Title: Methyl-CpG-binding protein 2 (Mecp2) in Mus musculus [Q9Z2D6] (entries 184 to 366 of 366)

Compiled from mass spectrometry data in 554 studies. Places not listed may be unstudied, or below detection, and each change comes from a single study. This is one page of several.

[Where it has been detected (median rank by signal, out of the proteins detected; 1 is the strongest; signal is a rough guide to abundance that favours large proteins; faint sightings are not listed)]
• bEnd.3 cells; #2900 of 5300 (2 studies, 2500 to 3300)
• BV-2 cells; #3600 of 8100 (1 study)
• tenocytes; #3200 of 6200 (1 study)
• cardiac outflow tract; #3200 of 6200 (1 study)
• pelvis; #3200 of 6100 (1 study)
• calvarial osteoblasts; #2900 of 4800 (1 study)
• blood myeloid cells; #3200 of 6000 (1 study)
• cytotoxic T cells; #3400 of 6800 (3 studies, 3400 to 4300)
• mini-oocytes; #3300 of 6000 (1 study)
• embryonic fibroblasts; #3500 of 6600 (12 studies, middle half 3300 to 3900)
• LM3 cells; #3200 of 5800 (1 study)
• forearm bone; #3400 of 6400 (1 study)
• small cell lung cancer cells; #3300 of 5700 (1 study)
• calvaria; #2900 of 4600 (1 study)
• immortalized bone marrow-derived macrophages; #3300 of 5700 (2 studies, 2400 to 4300)
• embryonic cerebral cortex; #3500 of 6200 (2 studies, 3200 to 3800)
• retinal progenitor cells; #3100 of 4700 (1 study)
• Hoxb8-derived macrophages; #3300 of 5100 (2 studies, 2900 to 3600)
• intestinal epithelial cells; #3900 of 7300 (1 study)
• pancreatic epithelial cells; #3400 of 5400 (1 study)
• skin fibroblasts; #3400 of 5400 (1 study)
• E0771 cells; #3600 of 6000 (1 study)
• pluripotent stem cells; #3900 of 7000 (1 study)
• preosteoclasts; #3500 of 5600 (1 study)
• bone marrow-derived macrophages; #3700 of 6300 (6 studies, 2200 to 4400)
• B16 cells; #3500 of 5600 (1 study)
• testis; #3500 of 5500 (6 studies, 560 to 4400)
• embryonic stem cells; #3900 of 6600 (6 studies, 2100 to 4200)
• mammary xenograft tumor (Homo sapiens with Mus musculus); #4300 of 8100 (1 study)
• AML cells; #3600 of 5600 (1 study)
• femur; #3900 of 6200 (1 study)
• C2C12 cells; #4200 of 7200 (1 study)
• anterior presomitic mesoderm; #4400 of 7500 (1 study)
• hippocampal graft (Homo sapiens with Mus musculus); #4500 of 7600 (1 study)
• head; #3900 of 5800 (1 study)
• round spermatids; #4400 of 7000 (1 study)
• ML-1 cells; #4400 of 7100 (1 study)
• MutuDC cells; #4300 of 6400 (1 study)
• posterior presomitic mesoderm; #4700 of 7400 (1 study)
• bone marrow inflammatory monocytes; #4500 of 6700 (1 study)
• MIN6 cells; #5200 of 8300 (1 study)
• somites; #4900 of 7500 (1 study)
• B16-F10 cells; #5000 of 7400 (1 study)

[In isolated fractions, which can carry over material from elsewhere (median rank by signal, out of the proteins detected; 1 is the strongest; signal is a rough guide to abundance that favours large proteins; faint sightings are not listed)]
• brain, pericentric heterochromatin; #22 of 2800 (1 study)
• forebrain excitatory neurons, nucleus; #43 of 2100 (1 study)
• retina outer nuclear layer, outer nuclear layer; #120 of 3200 (1 study)
• liver, pericentric heterochromatin; #170 of 2100 (1 study)
• brain microvessels, microvascular fragments; #490 of 9100 (1 study)
• brain, nucleus; #210 of 1600 (2 studies, 34 to 380)
• brain, synaptoneurosomes; #370 of 4300 (1 study)
• spinal cord, insoluble fraction; #380 of 3800 (1 study)
• kidney, nuclear extract; #520 of 7200 (1 study)
• early differentiated embryonic stem cells, chromatin; #450 of 4200 (1 study)
• embryonic stem cells, acid-extracted histones; #240 of 1200 (1 study)
• lung, nuclear extract; #820 of 7400 (1 study)
• cerebral cortex, synaptoneurosomes; #1000 of 8600 (1 study)
• heart, decellularized extracellular matrix; #590 of 2600 (1 study)
• pluripotent stem cells, chromatin; #960 of 5600 (1 study)
• retina photoreceptor segments, photoreceptor segments; #810 of 3000 (1 study)
• embryonic stem cells, mitotic chromosomes; #820 of 3100 (1 study)
• embryonic stem cells, chromatin; #1000 of 4200 (3 studies, 680 to 1100)
• liver, nuclear extract; #1200 of 6500 (1 study)
• cerebellum, synaptic membranes; #900 of 3000 (1 study)
• epiblast stem cells, chromatin; #1100 of 4000 (1 study)
• heart, membranes; #1300 of 4900 (1 study)
• embryonic stem cells, nucleus; #1600 of 6700 (1 study)
• striatum, synaptosomes; #1800 of 7800 (1 study)

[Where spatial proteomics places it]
• nucleus; liver
• nuclear chromatin; E14TG2a cells
• chromatin; E14TG2a cells

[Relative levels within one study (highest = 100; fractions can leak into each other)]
• glomerular endothelial cells 100, mesangial cells 77, podocytes 49
• brain 100, kidney 66, liver 37
• brain pericentric heterochromatin 100, liver pericentric heterochromatin 11, brain nucleus 2, liver nucleus 1
• microglia 100, cultured microglia 11, BV-2 cells 1
• cerebellum 100, hippocampus 50, cerebral cortex 38
• brain 100, kidney 58, liver 39
• brain 100, lung 94, heart 50, subcutaneous white adipose tissue 47, down to bone marrow 4
• fractions of neural stem cells: nucleus 100, cytosol 5, whole 4
• cerebellum 100, olfactory bulb 73, tectum 53, frontal cortex 40, down to septum 39

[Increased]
• secreted proteins in concentrated culture supernatant of mouse 9091 pancreatic cancer cells | trametinib plus nintedanib (7 days) vs untreated | quantified only in 9091 day 7 (n=3)
• primary B cells from mouse lymph nodes, activated in culture | rapamycin vs no rapamycin, both with anti-IgM + anti-CD40 + IL-4 | 2× (n=3)
• primary B cells from mouse lymph nodes | MYCi361 vs untreated, both activated | 1.6× (n=3)
• single pre-implantation mouse embryos | mTOR inhibitor (5 days) vs normal E4.5 | 2.3× (n=4)
• decellularized extracellular matrix of colon from mice | DSS colitis day 80 vs healthy | 2.3× (n=5)
• mouse embryonic fibroblasts and early iPSC colonies during reprogramming with Yamanaka factors | CYLD-deficient vs wild-type, day 3 of reprogramming | 1.9× (n=3)
• chromatin purified by SPACE from 46C mouse embryonic stem cells | 2i + LIF medium vs serum + LIF medium | 2.5× (n=2)
• mouse EPP2 pancreatic cancer cells with doxycycline-induced Cas9 | Ctu1 knockout vs control, both with 50 nM rapamycin | 1.5× (n=5)
• gastrocnemius muscle of adult male mice | muscle-specific Taz knockout vs wild type, both on high-fat diet with fish oil | 1.6× (n=4)
• kidney of adult mice | unilateral ureteral obstruction vs sham operation | 2.9× (n=5)
• kidney of adult male C57BL/6 mice | sepsis-associated acute kidney injury vs sepsis without kidney injury, both 24 h after LPS | 1.5× (n=6)
• liver of mice | advanced NASH (fibrotic) vs normal | 1.6× (n=8)
• liver of mice | treadmill exercise training vs sedentary, both on a high-fat diet | 1.7× (n=8)
• neocortex lysate of CD-1 mice | P0 vs E17 | 1.8× (n=3)
• sciatic nerve of C57BL/6J mice | 14-week-old vs 4-week-old females | 1.6× (n=3)
• back skin of mice | old vs young | 1.6× (n=4)
• sorted male germ cells from mouse testis | zygotene vs leptotene spermatocytes | 2× (n=3)
• spleen of C57BL/6J mice | 4 weeks vs 1 week of age | 2.3× (n=10)
• spleen of C57BL/6J mice | 8 weeks vs 4 weeks of age | 1.5× (n=10)
• striatum of mice | R6/2 vs non-carrier, both with astrocyte-targeted ZFP | 1.5× (n=3)
• testes of adult mice | Mov10l1 conditional knockout vs littermate control | 1.6× (n=5)

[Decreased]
• naive CD4 T cells from mouse lymph nodes, FACS sorted and activated for 20 h on plate-bound anti-CD3 and anti-CD28 | Cmtr1 conditional knockout vs control | 1.4× (n=4)
• whole aorta of Srf-floxed mice treated with tamoxifen | angiotensin II infusion vs no angiotensin II, in control mice | 1.5× (n=6)
• primary B cells from mouse lymph nodes, activated in culture | LPS + IL-4 stimulation vs naive | 1.9× (n=3)
• primary B cells from mouse lymph nodes | activated vs naive | 2.4× (n=3)
• CD19+ B cells sorted from lymph nodes of adult C57BL/6 mice | LPS and IL-4 (24 h) vs naive | 2.1× (n=3)
• B cells purified from lymph nodes of adult C57BL/6 mice | anti-CD40 + IL-4 (40 h) vs naive | 4.8× (n=3)
• B cells purified from lymph nodes of adult C57BL/6 mice | anti-IgM (40 h) vs naive | 5.7× (n=3)
• B cells purified from lymph nodes of adult C57BL/6 mice | anti-IgM + anti-CD40 (40 h) vs naive | 8.2× (n=3)
• B cells purified from lymph nodes of adult C57BL/6 mice | anti-IgM + anti-CD40 + IL-4 (40 h) vs naive | 10× (n=3)
• B cells purified from lymph nodes of adult C57BL/6 mice | anti-IgM + IL-4 (40 h) vs naive | 8.9× (n=3)
• sorted CD45-intermediate B220-intermediate IgM-negative pro- and pre-B cell precursors from bone marrow of mice | leukemia with heterozygous mutant IL7R vs control pro/pre-B cells | 1.6× (n=3)
• CD8+ T cells from wild-type mice | CD3/CD28 stimulation for 48 h vs not stimulated, Foxk1 knockout | 7.8× (n=4)
• EpCAM+ colonic epithelial cells sorted from distal colon of C57BL/6 mice | wild-type C. rodentium-attached cells (6 dpi) vs uninfected | 1.6× (n=3)
• EpCAM+ colonic epithelial cells sorted from distal colon of C57BL/6 mice | CRM12 C. rodentium-attached cells (6 dpi) vs uninfected | 1.4× (n=3)
• corpus callosum of mice | lysolecithin lesion at 14 dpi vs no injection | 1.5× (n=5)
• duodenum of adult MCPT5Cre x ST2f/f mast cell ST2 conditional knockout mice | Hpb infection (day 14) vs naive, in mast cell ST2 cKO mice | 1.7× (n=4)
• mouse embryonic fibroblasts and early iPSC colonies during reprogramming with Yamanaka factors | day 3 vs day 0 of reprogramming, wild-type | 2.4× (n=3)
• mouse embryonic fibroblasts and early iPSC colonies during reprogramming with Yamanaka factors | day 3 vs day 0 of reprogramming, CYLD-deficient | 2.3× (n=3)
• cranial motor neurons induced from mouse embryonic stem cells | cyclopiazonic acid (36 h) vs untreated | 1.6× (n=2)
• heart of young mice | cardiac-specific Cox10 knockout vs wild type | 1.4× (n=5)
• hearts of adult C57BL/6J mice | Alpk3 W1538X mutant (control AAV9) vs wild type | 1.6× (n=5)
• cytoplasmic fraction of livers from 3-month-old C57BL/6 mice | hepatocyte-specific Atg7 knockout vs control | 8.3×
• cytoplasmic fraction of livers from 3-month-old C57BL/6 mice | hepatocyte Atg7 knockout with p62 S351A vs control | 13×
• liver of mice | high-fat diet vs normal chow diet | 1.8× (n=8)
• lung tissue of mice | bleomycin vs saline, in Vcan heterozygous mice | 2.1× (n=3)
• lung of adult C57BL/6J mice | bleomycin (21 days) vs PBS, in wild type | 1.4× (n=3)
• naive CD4+ T cells purified from spleens of mice | 24 h activation with anti-CD3/CD28 vs resting, young mice | 2.8× (n=3)
• oocytes isolated from mouse ovaries | postnatal day 5 vs day 2 | 2.7× (n=6)
• pancreatic islets of female mice | beta-cell Vps41 knockout vs floxed control | 2.1× (n=3)
• primary hepatocytes isolated from liver of adult male C57BL/6NTac mice and 2D-cultured vs liver of adult male C57BL/6NTac mice | 24 h 2D culture of primary hepatocytes vs whole liver | 1.8× (n=8)
• sorted male germ cells from mouse testis | early diplotene vs late pachytene spermatocytes | 1.8× (n=3)
• flow-sorted splenic CD4+ T cells from Plasmodium chabaudi-infected mice at day 6 of infection | activated (CD11a-positive) vs control (CD11a-negative) CD4+ T cells, in P2rx7 knockout mice | quantified only in P2rx7-/- control (n=3)
• visceral white adipose tissue of adult male C57BL/6 mice | high-fat diet vs control diet | 2.8× (n=6)
• visceral white adipose tissue of adult male C57BL/6 mice | high-fat diet in low responders vs control diet | 2.5× (n=6)

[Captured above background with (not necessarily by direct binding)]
• BioID streptavidin pull-downs from cultured mouse cortical neurons | MECP2 BioID pull-down vs luciferase BioID control | 9.8× (n=3)
• streptavidin pull-downs of EdU-labelled DNA-bound proteins from murine polyomavirus-infected C57 mouse embryonic fibroblasts | EdU pulse vs DMSO control, harvested immediately | 18× (n=5)
• streptavidin pull-downs of EdU-labelled DNA-bound proteins from murine polyomavirus-infected C57 mouse embryonic fibroblasts | EdU pulse-chase (2 h) vs DMSO control with 2 h chase | 12× (n=5)
• mitotic lysate pellet of metaphase-arrested mouse E14Tg2a embryonic stem cells | flow-sorted mitotic chromosomes vs mitotic lysate pellet | 9.1× (n=3)
• hearts of adult mice | anti-Yap IP vs IgG control IP | quantified only in Yap IP (n=8)
• ChIP pull-downs of crosslinked chromatin from mouse liver | TRF2 ChIP vs IgG ChIP | 3.5× (n=4)
• chromatin from ovaries of 8-week-old C57BL/6 mice | FOXL2 antibody pull-down vs no-antibody control, 8 weeks | quantified only in 8 wk FOXL2 (n=4)

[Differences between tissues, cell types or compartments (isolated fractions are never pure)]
• Mus musculus brain | pericentric heterochromatin vs whole nuclei, brain | 33× higher (n=3)
• Mus musculus | brain capillary fraction vs whole brain lysate | 2.1× higher (n=4)
• Mus musculus | isolated brain endothelial cells vs full brain tissue | 19× higher (n=4)
• Mus musculus synaptic membranes | cerebellum vs hippocampus, males | 4.2× higher (n=4)
• Mus musculus | cerebellum vs frontal cortex | 2.4× higher (n=8)
• Mus musculus | dentate gyrus granule cells vs CA pyramidal cells | 2.2× higher (n=2)
• Mus musculus | dorsal spinal cord vs dorsal root ganglia | 1.5× lower (n=6)
• Mus musculus | kidney vs brain | 1.5× lower (n=2)
• Mus musculus | kidney vs brain | 1.8× lower (n=2)
• Mus musculus nuclear extract | kidney vs liver, ZT4 | 3.2× higher (n=3)
• Mus musculus nuclear extract | kidney vs liver, ZT7 | 2.8× higher (n=3)
• Mus musculus nuclear extract | kidney vs liver, ZT10 | 1.9× higher (n=3)
• heart tissue of mice | left atrium vs left ventricle | 1.5× higher (n=3)
• Mus musculus | liver vs brain | 2.7× lower (n=2)
• Mus musculus liver | pericentric heterochromatin vs whole nuclei, liver | 15× higher (n=3)
• Mus musculus | liver vs brain | 2.6× lower (n=2)
• Mus musculus nuclear extract | lung vs liver, ZT7 | 1.5× higher (n=3)
• Mus musculus nuclear extract | lung vs liver, ZT10 | 4.1× higher (n=3)
• mouse neural stem cells | nucleus vs whole cell input | 24× higher (n=4)
• mouse neural stem cells | nucleus vs cytosol | 21× higher (n=4)
• Mus musculus | sorted mast cells vs total peritoneal exudate cells | 2.4× lower (n=6)
• Mus musculus | podocytes vs endothelial cells | 1.8× lower (n=5)
• Mus musculus | preCFU-E vs preMegE, both wild type | 1.7× lower (n=3)
• Mus musculus | outer nuclear layer vs photoreceptor segments, in control mice | 10× higher (n=6)

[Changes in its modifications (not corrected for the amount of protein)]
• S216 phosphorylation (Q9Z2D6): mouse NIH3T3 cell clones stably expressing human Erk1 | day 3 vs day 1 after plating, Erk1 R84H | 2.5× lower (n=3)
• S216 phosphorylation (Q9Z2D6): mouse NIH3T3 cell clones stably expressing human Erk1 | day 3 vs day 1 after plating, Erk1 R84S | 2.8× lower (n=3)
• S229 phosphorylation (Q9Z2D6): mouse NIH3T3 cell clones stably expressing human Erk1 | day 3 vs day 1 after plating, Erk1 R84H | 2.2× lower (n=3)
• S313 phosphorylation (Q9Z2D6): hippocampus of adult male C57BL/6N mice | pilocarpine-induced status epilepticus vs mock treatment, both 4 h after, diazepam given to both | 2.5× higher (n=4)
• S313 phosphorylation (Q9Z2D6): quiescent primary lung fibroblasts from mice, grown to confluence in culture | 32 °C vs 37 °C, both in 350 mOsm/l medium | 1.6× lower (n=2)
• S357 phosphorylation (Q9Z2D6): mouse embryonic stem cells (E14TG2a) differentiated towards epiblast-like cells | 30 min of epiblast-like cell induction vs untreated | quantified only in 30 min (n=4)
• S357 phosphorylation (Q9Z2D6): hippocampus of adult male C57BL/6N mice | pilocarpine-induced status epilepticus vs mock treatment, both 4 h after, diazepam given to both | 3.5× higher (n=4)
• S357 phosphorylation (Q9Z2D6): hippocampus of adult male C57BL/6N mice | pilocarpine-induced status epilepticus vs mock treatment, both 24 h after, diazepam given to both | 2× higher (n=4)
• S357 and/or S360 phosphorylation (Q9Z2D6): mouse Ba/F3 pro-B cells expressing JAK2 | JAK2 V617F vs wild-type JAK2, both untreated | quantified only in V617F untreated (n=4)
• S359 phosphorylation (Q9Z2D6): hippocampus of adult male C57BL/6N mice | pilocarpine-induced status epilepticus vs mock treatment, both 4 h after, diazepam given to both | 4.7× higher (n=4)
• S360 phosphorylation (Q9Z2D6): mouse Ba/F3 cells expressing FLT3-ITD with the insertion in the juxtamembrane domain | quizartinib (24 h) vs untreated | 1.9× higher (n=4)
• S360 phosphorylation (Q9Z2D6): hippocampus of adult male C57BL/6N mice | pilocarpine-induced status epilepticus vs mock treatment, both 4 h after, diazepam given to both | 1.6× higher (n=4)
• S393 and/or S394 phosphorylation (Q9Z2D6): mouse Ba/F3 pro-B cells expressing JAK2 | EPO vs untreated, wild-type JAK2 | 2.2× higher (n=4)
• S421 phosphorylation (Q9Z2D6): hippocampus of adult male C57BL/6N mice | pilocarpine-induced status epilepticus vs mock treatment, both 4 h after, diazepam given to both | 3.1× higher (n=4)
• S424 phosphorylation (Q9Z2D6): hippocampus of adult male C57BL/6N mice | pilocarpine-induced status epilepticus vs mock treatment, both 4 h after, diazepam given to both | 2.9× higher (n=4)
• S475 phosphorylation (Q9Z2D6): quiescent primary lung fibroblasts from mice, grown to confluence in culture | 32 °C vs 37 °C, both in 350 mOsm/l medium | 1.6× lower (n=2)
• T308 phosphorylation (Q9Z2D6): isolated pancreatic islets of mice | norepinephrine (30 min) vs untreated | 1.4× lower (n=3)
• T311 phosphorylation (Q9Z2D6): isolated pancreatic islets of mice | norepinephrine (30 min) vs untreated | 1.4× lower (n=3)